Title: Clostridioides difficile CD630_27170 (Sporulation protein)

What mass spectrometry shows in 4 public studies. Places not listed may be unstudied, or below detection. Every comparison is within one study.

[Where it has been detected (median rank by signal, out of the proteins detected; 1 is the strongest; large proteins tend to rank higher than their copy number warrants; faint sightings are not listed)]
* cultured cells (Clostridioides difficile with Agathobacter rectalis): rank 440 of 1700 (1 study)
* cultured cells: rank 520 of 1600 (3 studies, 470 to 720)

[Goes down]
* spores vs vegetative cells, in spores of Clostridioides difficile 630 vs vegetative cells of Clostridioides difficile 630 grown in culture: 2.7x (n=3)